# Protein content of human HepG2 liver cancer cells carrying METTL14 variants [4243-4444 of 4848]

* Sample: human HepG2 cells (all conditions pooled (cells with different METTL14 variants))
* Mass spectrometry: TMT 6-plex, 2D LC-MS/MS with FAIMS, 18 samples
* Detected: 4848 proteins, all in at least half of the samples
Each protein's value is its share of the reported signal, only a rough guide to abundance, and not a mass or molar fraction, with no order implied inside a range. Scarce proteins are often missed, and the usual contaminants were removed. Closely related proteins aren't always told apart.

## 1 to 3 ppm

| gene name | protein id | protein |
| --- | --- | --- |
| ABCC3 | O15438 | ATP-binding cassette sub-family C member 3 |
| ABHD16A | O95870 | Phosphatidylserine lipase ABHD16A |
| ACAD11 | Q709F0 | Acyl-CoA dehydrogenase family member 11 |
| ADA | P00813 | Adenosine deaminase |
| ADCY9 | O60503 | Adenylate cyclase type 9 |
| AFTPH | Q6ULP2 | Aftiphilin |
| AGO1 | Q9UL18 | Protein argonaute-1 |
| AHCTF1 | Q8WYP5 | Protein ELYS |
| AHCYL2 | Q96HN2 | Adenosylhomocysteinase 3 |
| ALG14 | Q96F25 | UDP-N-acetylglucosamine transferase subunit ALG14 |
| AMFR | Q9UKV5 | E3 ubiquitin-protein ligase AMFR |
| ANAPC5 | Q9UJX4 | Anaphase-promoting complex subunit 5 |
| ANKRD10 | Q9NXR5 | Ankyrin repeat domain-containing protein 10 |
| APPL2 | Q8NEU8 | DCC-interacting protein 13-beta |
| ARHGEF12 | Q9NZN5 | Rho guanine nucleotide exchange factor 12 |
| ATG2B | Q96BY7 | Autophagy-related protein 2 homolog B |
| ATP2C1 | P98194 | Calcium-transporting ATPase type 2C member 1 |
| ATP6V0A2 | Q9Y487 | V-type proton ATPase 116 kDa subunit a 2 |
| AZGP1 | P25311 | Zinc-alpha-2-glycoprotein |
| BET1L | Q9NYM9 | BET1-like protein |
| BIRC2 | Q13490 | Baculoviral IAP repeat-containing protein 2 |
| BOD1L1 | Q8NFC6 | Biorientation of chromosomes in cell division protein 1-like 1 |
| C1orf50 | Q9BV19 | Uncharacterized protein C1orf50 |
| CBL | P22681 | E3 ubiquitin-protein ligase CBL |
| CCDC51 | Q96ER9 | Mitochondrial potassium channel |
| CCDC88C | Q9P219 | Protein Daple |
| CCDC97 | Q96F63 | Coiled-coil domain-containing protein 97 |
| CD55 | P08174 | Complement decay-accelerating factor |
| CDC16 | Q13042 | Cell division cycle protein 16 homolog |
| CDK4 | P11802 | Cyclin-dependent kinase 4 |
| CEBPA | P49715 | CCAAT/enhancer-binding protein alpha |
| CHPT1 | Q8WUD6 | Cholinephosphotransferase 1 |
| CIT | O14578 | Citron Rho-interacting kinase |
| CLCN6 | P51797 | H(+)/Cl(-) exchange transporter 6 |
| CNNM4 | Q6P4Q7 | Metal transporter CNNM4 |
| COQ3 | Q9NZJ6 | Ubiquinone biosynthesis O-methyltransferase, mitochondrial |
| COQ8B | Q96D53 | Atypical kinase COQ8B, mitochondrial |
| CP | P00450 | Ceruloplasmin |
| CPTP | Q5TA50 | Ceramide-1-phosphate transfer protein |
| CRLF3 | Q8IUI8 | Cytokine receptor-like factor 3 |
| CROT | Q9UKG9 | Peroxisomal carnitine O-octanoyltransferase |
| DCAF5 | Q96JK2 | DDB1- and CUL4-associated factor 5 |
| DDX54 | Q8TDD1 | ATP-dependent RNA helicase DDX54 |
| DDX56 | Q9NY93 | Probable ATP-dependent RNA helicase DDX56 |
| DHX33 | Q9H6R0 | ATP-dependent RNA helicase DHX33 |
| DHX37 | Q8IY37 | Probable ATP-dependent RNA helicase DHX37 |
| DNAJC16 | Q9Y2G8 | DnaJ homolog subfamily C member 16 |
| DTD2 | Q96FN9 | D-aminoacyl-tRNA deacylase 2 |
| EHD4 | Q9H223 | EH domain-containing protein 4 |
| ENOSF1 | Q7L5Y1 | Mitochondrial enolase superfamily member 1 |
| EP300/CREBBP | Q09472 | Histone acetyltransferase p300 |
| EPM2AIP1 | Q7L775 | EPM2A-interacting protein 1 |
| ERCC4 | Q92889 | DNA repair endonuclease XPF |
| ERCC8 | Q13216 | DNA excision repair protein ERCC-8 |
| F5 | P12259 | Coagulation factor V |
| FBXW11/BTRC | Q9UKB1 | F-box/WD repeat-containing protein 11 |
| FGD4 | Q96M96 | FYVE, RhoGEF and PH domain-containing protein 4 |
| FHL2 | Q14192 | Four and a half LIM domains protein 2 |
| FNDC3A | Q9Y2H6 | Fibronectin type-III domain-containing protein 3A |
| GALNS | P34059 | N-acetylgalactosamine-6-sulfatase |
| GBP2 | P32456 | Guanylate-binding protein 2 |
| GGPS1 | O95749 | Geranylgeranyl pyrophosphate synthase |
| GNG7 | O60262 | Guanine nucleotide-binding protein G(I)/G(S)/G(O) subunit gamma-7 |
| GNL2 | Q13823 | Nucleolar GTP-binding protein 2 |
| GOLT1B | Q9Y3E0 | Vesicle transport protein GOT1B |
| GSTM4/GSTM1 | Q03013 | Glutathione S-transferase Mu 4 |
| HELZ | P42694 | Probable helicase with zinc finger domain |
| HEPACAM | Q14CZ8 | Hepatic and glial cell adhesion molecule |
| HIP1R | O75146 | Huntingtin-interacting protein 1-related protein |
| HOOK2 | Q96ED9 | Protein Hook homolog 2 |
| HSF1 | Q00613 | Heat shock factor protein 1 |
| INO80C | Q6PI98 | INO80 complex subunit C |
| INTS12 | Q96CB8 | Integrator complex subunit 12 |
| IRF2BPL | Q9H1B7 | Probable E3 ubiquitin-protein ligase IRF2BPL |
| JMJD1C | Q15652 | Probable JmjC domain-containing histone demethylation protein 2C |
| KIDINS220 | Q9ULH0 | Kinase D-interacting substrate of 220 kDa |
| KIF3A | Q9Y496 | Kinesin-like protein KIF3A |
| KLHL11 | Q9NVR0 | Kelch-like protein 11 |
| KRR1 | Q13601 | KRR1 small subunit processome component homolog |
| LIN7A | O14910 | Protein lin-7 homolog A |
| LRRC20 | Q8TCA0 | Leucine-rich repeat-containing protein 20 |
| MACROD1 | Q9BQ69 | ADP-ribose glycohydrolase MACROD1 |
| MAGED4 | Q96JG8 | Melanoma-associated antigen D4 |
| MAPK8 | P45983 | Mitogen-activated protein kinase 8 |
| MAST3 | O60307 | Microtubule-associated serine/threonine-protein kinase 3 |
| MAST4 | O15021 | Microtubule-associated serine/threonine-protein kinase 4 |
| METAP1D | Q6UB28 | Methionine aminopeptidase 1D, mitochondrial |
| MGMT | P16455 | Methylated-DNA--protein-cysteine methyltransferase |
| MPC2 | O95563 | Mitochondrial pyruvate carrier 2 |
| MT1E | P04732 | Metallothionein-1E |
| MTG1 | Q9BT17 | Mitochondrial ribosome-associated GTPase 1 |
| MTMR6 | Q9Y217 | Phosphatidylinositol-3,5-bisphosphate 3-phosphatase MTMR6 |
| MTRR | Q9UBK8 | Methionine synthase reductase |
| MYO9B | Q13459 | Unconventional myosin-IXb |
| NBEAL2 | Q6ZNJ1 | Neurobeachin-like protein 2 |
| NCBP3 | Q53F19 | Nuclear cap-binding protein subunit 3 |
| NCOA3 | Q9Y6Q9 | Nuclear receptor coactivator 3 |
| NDUFA12 | Q9UI09 | NADH dehydrogenase [ubiquinone] 1 alpha subcomplex subunit 12 |
| NGEF | Q8N5V2 | Ephexin-1 |
| NKAP/NKAPL | Q8N5F7 | NF-kappa-B-activating protein |
| NUDT1 | P36639 | Oxidized purine nucleoside triphosphate hydrolase |
| NUDT19 | A8MXV4 | Acyl-coenzyme A diphosphatase NUDT19 |
| OARD1 | Q9Y530 | ADP-ribose glycohydrolase OARD1 |
| OPTN | Q96CV9 | Optineurin |
| PAM16 | Q9Y3D7 | Mitochondrial import inner membrane translocase subunit TIM16 |
| PHF8 | Q9UPP1 | Histone lysine demethylase PHF8 |
| PI4K2A | Q9BTU6 | Phosphatidylinositol 4-kinase type 2-alpha |
| PLD1 | Q13393 | Phospholipase D1 |
| PLPP6 | Q8IY26 | Polyisoprenoid diphosphate/phosphate phosphohydrolase PLPP6 |
| PLXNA1 | Q9UIW2 | Plexin-A1 |
| POLE4 | Q9NR33 | DNA polymerase epsilon subunit 4 |
| POLR1F | Q3B726 | DNA-directed RNA polymerase I subunit RPA43 |
| PPAN | Q9NQ55 | Suppressor of SWI4 1 homolog |
| PPIL2 | Q13356 | RING-type E3 ubiquitin-protein ligase PPIL2 |
| PPP1R9B | Q96SB3 | Neurabin-2 |
| PTER | Q96BW5 | N-acetyltaurine hydrolase |
| PVR | P15151 | Poliovirus receptor |
| RAB11FIP4 | Q86YS3 | Rab11 family-interacting protein 4 |
| RAB13 | P51153 | Ras-related protein Rab-13 |
| RAB33B/RAB33A | Q9H082 | Ras-related protein Rab-33B |
| RABGAP1L | Q5R372 | Rab GTPase-activating protein 1-like |
| RALGAPB | Q86X10 | Ral GTPase-activating protein subunit beta |
| REPIN1 | Q9BWE0 | DNA-binding protein REPIN1 |
| RHPN2 | Q8IUC4 | Rhophilin-2 |
| RIOX2 | Q8IUF8 | Ribosomal oxygenase 2 |
| RMI2 | Q96E14 | RecQ-mediated genome instability protein 2 |
| RNGTT | O60942 | mRNA-capping enzyme |
| RPF2 | Q9H7B2 | Ribosome production factor 2 homolog |
| RRAGA/RRAGB | Q7L523 | Ras-related GTP-binding protein A |
| SDSL | Q96GA7 | Serine dehydratase-like |
| SEPTIN10 | Q9P0V9 | Septin-10 |
| SHANK2 | Q9UPX8 | SH3 and multiple ankyrin repeat domains protein 2 |
| SLC12A6 | Q9UHW9 | Solute carrier family 12 member 6 |
| SLC19A1 | P41440 | Reduced folate transporter |
| SLC25A24 | Q6NUK1 | Mitochondrial adenyl nucleotide antiporter SLC25A24 |
| SLC35A2 | P78381 | UDP-galactose translocator |
| SMARCA1 | P28370 | SWI/SNF-related matrix-associated actin-dependent regulator of chromatin subfamily A member 1 |
| SMG6 | Q86US8 | Telomerase-binding protein EST1A |
| SMG9 | Q9H0W8 | Nonsense-mediated mRNA decay factor SMG9 |
| SMIM26 | A0A096LP01 | Small integral membrane protein 26 |
| SNRPC | P09234 | U1 small nuclear ribonucleoprotein C |
| SPARC | P09486 | SPARC |
| SPG21 | Q9NZD8 | Maspardin |
| SPIN1/SPIN3 | Q9Y657 | Spindlin-1 |
| SYNJ2 | O15056 | Synaptojanin-2 |
| TAF9/TAF9B | Q16594 | Transcription initiation factor TFIID subunit 9 |
| TBC1D22A | Q8WUA7 | TBC1 domain family member 22A |
| TGFBRAP1 | Q8WUH2 | Transforming growth factor-beta receptor-associated protein 1 |
| TM7SF2 | O76062 | Delta(14)-sterol reductase TM7SF2 |
| TMEM181 | Q9P2C4 | Transmembrane protein 181 |
| TP53BP1 | Q12888 | TP53-binding protein 1 |
| TP53BP2/PPP1R13B | Q13625 | Apoptosis-stimulating of p53 protein 2 |
| TRADD | Q15628 | Tumor necrosis factor receptor type 1-associated DEATH domain protein |
| TRAFD1 | O14545 | TRAF-type zinc finger domain-containing protein 1 |
| TRAPPC5 | Q8IUR0 | Trafficking protein particle complex subunit 5 |
| TRPC4AP | Q8TEL6 | Short transient receptor potential channel 4-associated protein |
| TSPAN14 | Q8NG11 | Tetraspanin-14 |
| TUT4 | Q5TAX3 | Terminal uridylyltransferase 4 |
| UBQLN2 | Q9UHD9 | Ubiquilin-2 |
| UBXN6 | Q9BZV1 | UBX domain-containing protein 6 |
| VAMP7 | P51809 | Vesicle-associated membrane protein 7 |
| VASN | Q6EMK4 | Vasorin |
| VPS37C | A5D8V6 | Vacuolar protein sorting-associated protein 37C |
| WIPI2 | Q9Y4P8 | WD repeat domain phosphoinositide-interacting protein 2 |
| XXYLT1 | Q8NBI6 | Xyloside xylosyltransferase 1 |
| YLPM1 | P49750 | YLP motif-containing protein 1 |
| ZCCHC2 | Q9C0B9 | Zinc finger CCHC domain-containing protein 2 |
| ZFP36L2 | P47974 | mRNA decay activator protein ZFP36L2 |
| ZNF318 | Q5VUA4 | Zinc finger protein 318 |
| ZNF428 | Q96B54 | Zinc finger protein 428 |
| ZZEF1 | O43149 | Zinc finger ZZ-type and EF-hand domain-containing protein 1 |

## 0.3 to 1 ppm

| gene | protein id | protein name |
| --- | --- | --- |
| ANO10 | Q9NW15 | Anoctamin-10 |
| AP4M1 | O00189 | AP-4 complex subunit mu-1 |
| BOK | Q9UMX3 | Bcl-2-related ovarian killer protein |
| BRD4 | O60885 | Bromodomain-containing protein 4 |
| C1GALT1 | Q9NS00 | Glycoprotein-N-acetylgalactosamine 3-beta-galactosyltransferase 1 |
| C1orf226 | A1L170 | Uncharacterized protein C1orf226 |
| COL9A3 | Q14050 | Collagen alpha-3(IX) chain |
| CTTNBP2NL | Q9P2B4 | CTTNBP2 N-terminal-like protein |
| EPN2 | O95208 | Epsin-2 |
| FAM83G | A6ND36 | Protein FAM83G |
| GUSB | P08236 | Beta-glucuronidase |
| HELLS | Q9NRZ9 | Lymphoid-specific helicase |
| ITM2B | Q9Y287 | Integral membrane protein 2B |
| KANK2 | Q63ZY3 | KN motif and ankyrin repeat domain-containing protein 2 |
| KLHL36 | Q8N4N3 | Kelch-like protein 36 |
| LRRC42 | Q9Y546 | Leucine-rich repeat-containing protein 42 |
| NARF | Q9UHQ1 | Nuclear prelamin A recognition factor |
| NECAP1 | Q8NC96 | Adaptin ear-binding coat-associated protein 1 |
| OSGEPL1 | Q9H4B0 | tRNA N6-adenosine threonylcarbamoyltransferase, mitochondrial |
| PIGK | Q92643 | GPI-anchor transamidase |
| PTAR1 | Q7Z6K3 | Protein prenyltransferase alpha subunit repeat-containing protein 1 |
| RAD9A | Q99638 | Cell cycle checkpoint control protein RAD9A |
| RUSC1 | Q9BVN2 | AP-4 complex accessory subunit RUSC1 |
| RUSF1 | Q96GQ5 | RUS family member 1 |
| SLC4A2 | P04920 | Anion exchange protein 2 |
| SNAPIN | O95295 | SNARE-associated protein Snapin |
| SNIP1 | Q8TAD8 | Smad nuclear-interacting protein 1 |
| TENT4B | Q8NDF8 | Terminal nucleotidyltransferase 4B |
| TIMM23/TIMM23B | O14925 | Mitochondrial import inner membrane translocase subunit Tim23 |
| TMEM94 | Q12767 | Transmembrane protein 94 |
| VPS53 | Q5VIR6 | Vacuolar protein sorting-associated protein 53 homolog |